Kinesin heavy chain (unc-116), Caenorhabditis elegans

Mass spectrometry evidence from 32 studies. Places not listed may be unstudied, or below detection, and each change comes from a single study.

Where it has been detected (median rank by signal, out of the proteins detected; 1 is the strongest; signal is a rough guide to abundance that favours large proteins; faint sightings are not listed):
- young adult; #500 of 4900 (3 studies, 360 to 740)
- dauer larva; #400 of 3100 (1 study)
- larva; #510 of 3300 (1 study)
- whole animal; #700 of 4700 (4 studies, 370 to 810)
- whole organism; #810 of 4100 (6 studies, 530 to 960)
- whole body; #930 of 5100 (8 studies, middle half 470 to 1100)
- L4 larva; #840 of 3800 (2 studies, 630 to 1100)
- embryo; #630 of 1900 (1 study)
- gonad; #880 of 2500 (1 study)
- gravid adult; #1000 of 3400 (1 study)
- adult worm; #900 of 2100 (1 study)
- intestine; #950 of 2100 (1 study)
- whole worm; #820 of 1400 (1 study)

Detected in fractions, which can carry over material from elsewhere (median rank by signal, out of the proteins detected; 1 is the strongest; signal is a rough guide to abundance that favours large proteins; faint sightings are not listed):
- whole-animal lysate, insoluble fraction; #290 of 2700 (1 study)
- whole-animal lysate, soluble fraction; #470 of 4000 (1 study)
- whole animal, insoluble fraction; #610 of 3900 (1 study)
- L4 larva, mitochondria; #780 of 5900 (1 study)
- whole animal, polysomes; #640 of 2900 (1 study)

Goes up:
- day 6 vs day 0, wild type — insoluble protein aggregates from Caenorhabditis elegans — 1.7x (n=3)

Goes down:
- rpn-6 RNAi vs empty vector RNAi — whole day 5 adult Caenorhabditis elegans worms — quantified only in Vector RNAi (n=3)

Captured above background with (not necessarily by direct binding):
- TurboID::NPP-14 pull-down vs TurboID::PIE-1 3'UTR control — TurboID proximity-labelling pull-downs from adult Caenorhabditis elegans — 2.2x (n=3)
- UV-crosslinked vs non-crosslinked oligo(dT) capture, vhl-1(ok161) mutant — oligo(dT) pull-downs from young adult vhl-1(ok161) mutant Caenorhabditis elegans worms — 15x (n=2)
- ENDU-2::EGFP pull-down vs control pull-down — anti-GFP immunoprecipitates from Caenorhabditis elegans animals — 7.9x (n=2)